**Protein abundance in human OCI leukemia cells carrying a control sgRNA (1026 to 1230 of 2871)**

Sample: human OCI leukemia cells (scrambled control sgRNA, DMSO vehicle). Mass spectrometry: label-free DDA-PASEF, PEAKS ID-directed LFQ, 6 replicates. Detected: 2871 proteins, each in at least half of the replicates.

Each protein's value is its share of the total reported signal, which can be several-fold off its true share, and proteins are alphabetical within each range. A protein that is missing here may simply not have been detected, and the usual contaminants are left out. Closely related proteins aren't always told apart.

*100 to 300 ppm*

| Symbol | Protein name |
| --- | --- |
| FAM136A | Protein FAM136A |
| GALNT2 | Polypeptide N-acetylgalactosaminyltransferase 2 |
| NUTF2 | Nuclear transport factor 2 |
| YTHDF1 | YTH domain-containing family protein 1 |

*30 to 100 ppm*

| Gene | Name |
| --- | --- |
| AARS2 | Alanine--tRNA ligase, mitochondrial |
| AATF | Protein AATF |
| ABCF2 | ATP-binding cassette sub-family F member 2 |
| ABHD10 | Palmitoyl-protein thioesterase ABHD10, mitochondrial |
| ACP1 | Low molecular weight phosphotyrosine protein phosphatase |
| ACTR1A | Alpha-centractin |
| ADK | Adenosine kinase |
| AFG3L2 | Mitochondrial inner membrane m-AAA protease component AFG3L2 |
| ANLN | Anillin |
| AP2M1 | AP-2 complex subunit mu |
| APMAP | Adipocyte plasma membrane-associated protein |
| ARHGAP1 | Rho GTPase-activating protein 1 |
| ARHGAP4 | Rho GTPase-activating protein 4 |
| ARHGAP45 | Rho GTPase-activating protein 45 |
| ARRB1 | Beta-arrestin-1 |
| ASS1 | Argininosuccinate synthase |
| ATP1B3 | Sodium/potassium-transporting ATPase subunit beta-3 |
| ATP5PB | ATP synthase peripheral stalk subunit b, mitochondrial |
| ATP5PF | ATP synthase peripheral stalk subunit F6, mitochondrial |
| BCAS2 | Pre-mRNA-splicing factor SPF27 |
| BPNT1 | 3'(2'),5'-bisphosphate nucleotidase 1 |
| BRD4 | Bromodomain-containing protein 4 |
| BRIX1 | Ribosome biogenesis protein BRX1 homolog |
| BRK1 | Protein BRICK1 |
| BSG | Basigin |
| BUB3 | Mitotic checkpoint protein BUB3 |
| BUD31 | Protein BUD31 homolog |
| C1QBP | Complement component 1 Q subcomponent-binding protein, mitochondrial |
| C9orf78 | Splicing factor C9orf78 |
| CAD | Multifunctional protein CAD |
| CCAR1 | Cell division cycle and apoptosis regulator protein 1 |
| CCDC86 | Coiled-coil domain-containing protein 86 |
| CCNB1 | G2/mitotic-specific cyclin-B1 |
| CEBPA | CCAAT/enhancer-binding protein alpha |
| CENPF | Centromere protein F |
| CHMP4B | Charged multivesicular body protein 4b |
| CKAP2 | Cytoskeleton-associated protein 2 |
| COMMD9 | COMM domain-containing protein 9 |
| CPSF3 | Cleavage and polyadenylation specificity factor subunit 3 |
| CUL1 | Cullin-1 |
| CWF19L1 | CWF19-like protein 1 |
| DAP3 | Small ribosomal subunit protein mS29 |
| DDX47 | Probable ATP-dependent RNA helicase DDX47 |
| DFFA | DNA fragmentation factor subunit alpha |
| DIS3 | Exosome complex exonuclease RRP44 |
| DKC1 | H/ACA ribonucleoprotein complex subunit DKC1 |
| DNAJC9 | DnaJ homolog subfamily C member 9 |
| DR1 | Protein Dr1 |
| DYNC1LI1 | Cytoplasmic dynein 1 light intermediate chain 1 |
| DYNLRB1 | Dynein light chain roadblock-type 1 |
| EIF3E | Eukaryotic translation initiation factor 3 subunit E |
| EIF6 | Eukaryotic translation initiation factor 6 |
| ELAC2 | Zinc phosphodiesterase ELAC protein 2 |
| EMG1 | Ribosomal RNA small subunit methyltransferase NEP1 |
| EXOSC10 | Exosome complex component 10 |
| FAF1 | FAS-associated factor 1 |
| FAF2 | FAS-associated factor 2 |
| FAM120A | Constitutive coactivator of PPAR-gamma-like protein 1 |
| FNBP1 | Formin-binding protein 1 |
| FTSJ3 | pre-rRNA 2'-O-ribose RNA methyltransferase FTSJ3 |
| GALK2 | N-acetylgalactosamine kinase |
| GLA | Alpha-galactosidase A |
| GLG1 | Golgi apparatus protein 1 |
| GLRX | Glutaredoxin-1 |
| GOT2 | Aspartate aminotransferase, mitochondrial |
| HADH | Hydroxyacyl-coenzyme A dehydrogenase, mitochondrial |
| HADHB | Trifunctional enzyme subunit beta, mitochondrial |
| HARS1 | Histidine--tRNA ligase, cytoplasmic |
| HGS | Hepatocyte growth factor-regulated tyrosine kinase substrate |
| HK1 | Hexokinase-1 |
| HMGA1 | High mobility group protein HMG-I/HMG-Y |
| HNRNPH3 | Heterogeneous nuclear ribonucleoprotein H3 |
| HSPA14 | Heat shock 70 kDa protein 14 |
| IDH3G | Isocitrate dehydrogenase [NAD] subunit gamma, mitochondrial |
| IGF2BP3 | Insulin-like growth factor 2 mRNA-binding protein 3 |
| IQGAP3 | Ras GTPase-activating-like protein IQGAP3 |
| KIF15 | Kinesin-like protein KIF15 |
| KPNA1 | Importin subunit alpha-5 |
| KTN1 | Kinectin |
| LIMS1 | LIM and senescent cell antigen-like-containing domain protein 1 |
| LRRFIP2 | Leucine-rich repeat flightless-interacting protein 2 |
| LSM2 | U6 snRNA-associated Sm-like protein LSm2 |
| LSP1 | Lymphocyte-specific protein 1 |
| LTA4H | Leukotriene A-4 hydrolase |
| LUC7L | Putative RNA-binding protein Luc7-like 1 |
| LUC7L3 | Luc7-like protein 3 |
| LYZ | Lysozyme C |
| MAP2K1 | Dual specificity mitogen-activated protein kinase kinase 1 |
| MAP2K2 | Dual specificity mitogen-activated protein kinase kinase 2 |
| MBNL3 | Muscleblind-like protein 3 |
| ME2 | NAD-dependent malic enzyme, mitochondrial |
| MICOS13 | MICOS complex subunit MIC13 |
| MPP1 | 55 kDa erythrocyte membrane protein |
| MRPL12 | Large ribosomal subunit protein bL12m |
| MRPS26 | Small ribosomal subunit protein mS26 |
| MTHFD2 | Bifunctional methylenetetrahydrofolate dehydrogenase/cyclohydrolase, mitochondrial |
| MTREX | Exosome RNA helicase MTR4 |
| MYO1F | Unconventional myosin-If |
| NARS1 | Asparagine--tRNA ligase, cytoplasmic |
| NAT10 | RNA cytidine acetyltransferase |
| NDUFA5 | NADH dehydrogenase [ubiquinone] 1 alpha subcomplex subunit 5 |
| NDUFA7 | NADH dehydrogenase [ubiquinone] 1 alpha subcomplex subunit 7 |
| NDUFS1 | NADH-ubiquinone oxidoreductase 75 kDa subunit, mitochondrial |
| NDUFS3 | NADH dehydrogenase [ubiquinone] iron-sulfur protein 3, mitochondrial |
| NDUFS5 | NADH dehydrogenase [ubiquinone] iron-sulfur protein 5 |
| NLN | Neurolysin, mitochondrial |
| NOB1 | RNA-binding protein NOB1 |
| NOC2L | Nucleolar complex protein 2 homolog |
| NSDHL | Sterol-4-alpha-carboxylate 3-dehydrogenase, decarboxylating |
| NUP210 | Nuclear pore membrane glycoprotein 210 |
| NUP214 | Nuclear pore complex protein Nup214 |
| NUP98 | Nuclear pore complex protein Nup98-Nup96 |
| OARD1 | ADP-ribose glycohydrolase OARD1 |
| OAT | Ornithine aminotransferase, mitochondrial |
| OS9 | Protein OS-9 |
| PCBP1 | Poly(rC)-binding protein 1 |
| PDCL3 | Phosducin-like protein 3 |
| PEPD | Xaa-Pro dipeptidase |
| PINX1 | PIN2/TERF1-interacting telomerase inhibitor 1 |
| PMVK | Phosphomevalonate kinase |
| PNPT1 | Polyribonucleotide nucleotidyltransferase 1, mitochondrial |
| POLA2 | DNA polymerase alpha subunit B |
| POLR1A | DNA-directed RNA polymerase I subunit RPA1 |
| PPIG | Peptidyl-prolyl cis-trans isomerase G |
| PPP5C | Serine/threonine-protein phosphatase 5 |
| PPT1 | Palmitoyl-protein thioesterase 1 |
| PRPF4 | U4/U6 small nuclear ribonucleoprotein Prp4 |
| PRPH | Peripherin |
| PSAT1 | Phosphoserine aminotransferase |
| PSMD14 | 26S proteasome non-ATPase regulatory subunit 14 |
| PTPN6 | Tyrosine-protein phosphatase non-receptor type 6 |
| RAB10 | Ras-related protein Rab-10 |
| RAB1B | Ras-related protein Rab-1B |
| RAB8B | Ras-related protein Rab-8B |
| RAD50 | DNA repair protein RAD50 |
| RAE1 | mRNA export factor RAE1 |
| RBM17 | Splicing factor 45 |
| RBM25 | RNA-binding protein 25 |
| RBM39 | RNA-binding protein 39 |
| RBPJ | Recombining binding protein suppressor of hairless |
| RFC2 | Replication factor C subunit 2 |
| RGPD3 | RanBP2-like and GRIP domain-containing protein 3 |
| RNF20 | E3 ubiquitin-protein ligase BRE1A |
| RNF40 | E3 ubiquitin-protein ligase BRE1B |
| RPL12 | Large ribosomal subunit protein uL11 |
| RRP12 | RRP12-like protein |
| RRP15 | RRP15-like protein |
| RRP1B | Ribosomal RNA processing protein 1 homolog B |
| RTF2 | Replication termination factor 2 |
| SART3 | Spliceosome associated factor 3, U4/U6 recycling protein |
| SDHA | Succinate dehydrogenase [ubiquinone] flavoprotein subunit, mitochondrial |
| SF3A2 | Splicing factor 3A subunit 2 |
| SMARCAD1 | SWI/SNF-related matrix-associated actin-dependent regulator of chromatin subfamily A containing DEAD/H box 1 |
| SMARCE1 | SWI/SNF-related matrix-associated actin-dependent regulator of chromatin subfamily E member 1 |
| SNAP23 | Synaptosomal-associated protein 23 |
| SNUPN | Snurportin-1 |
| SNW1 | SNW domain-containing protein 1 |
| SNX3 | Sorting nexin-3 |
| SPTAN1 | Spectrin alpha chain, non-erythrocytic 1 |
| SQSTM1 | Sequestosome-1 |
| SSR3 | Translocon-associated protein subunit gamma |
| STAU1 | Double-stranded RNA-binding protein Staufen homolog 1 |
| STAU2 | Double-stranded RNA-binding protein Staufen homolog 2 |
| SUCLG1 | Succinate--CoA ligase [ADP/GDP-forming] subunit alpha, mitochondrial |
| SULT1A2 | Sulfotransferase 1A2 |
| SWAP70 | Switch-associated protein 70 |
| TAX1BP1 | Tax1-binding protein 1 |
| TBL3 | Transducin beta-like protein 3 |
| TFAM | Transcription factor A, mitochondrial |
| THOC3 | THO complex subunit 3 |
| THOC7 | THO complex subunit 7 |
| TMA7 | Translation machinery-associated protein 7 |
| TMOD3 | Tropomodulin-3 |
| TMX1 | Thioredoxin-related transmembrane protein 1 |
| TRMT6 | tRNA (adenine(58)-N(1))-methyltransferase non-catalytic subunit TRM6 |
| TST | Thiosulfate sulfurtransferase |
| TXLNG | Gamma-taxilin |
| TXNDC12 | Thioredoxin domain-containing protein 12 |
| UAP1 | UDP-N-acetylhexosamine pyrophosphorylase |
| UBE2N | Ubiquitin-conjugating enzyme E2 N |
| UBTF | Nucleolar transcription factor 1 |
| UCK2 | Uridine-cytidine kinase 2 |
| UMPS | Uridine 5'-monophosphate synthase |
| UNC45A | Protein unc-45 homolog A |
| USP10 | Ubiquitin carboxyl-terminal hydrolase 10 |
| USP39 | Ubiquitin carboxyl-terminal hydrolase 39 |
| USP7 | Ubiquitin carboxyl-terminal hydrolase 7 |
| USP8 | Ubiquitin carboxyl-terminal hydrolase 8 |
| UTP14A | U3 small nucleolar RNA-associated protein 14 homolog A |
| VAPB | Vesicle-associated membrane protein-associated protein B/C |
| VAT1 | Synaptic vesicle membrane protein VAT-1 homolog |
| VPS4B | Vacuolar protein sorting-associated protein 4B |
| WARS1 | Tryptophan--tRNA ligase, cytoplasmic |
| WDR12 | Ribosome biogenesis protein WDR12 |
| WDR43 | WD repeat-containing protein 43 |
| XPNPEP1 | Xaa-Pro aminopeptidase 1 |
| YTHDC1 | YTH domain-containing protein 1 |
| YTHDF2 | YTH domain-containing family protein 2 |
| ZFR | Zinc finger RNA-binding protein |
| ZNF638 | Zinc finger protein 638 |
| ZPR1 | Zinc finger protein ZPR1 |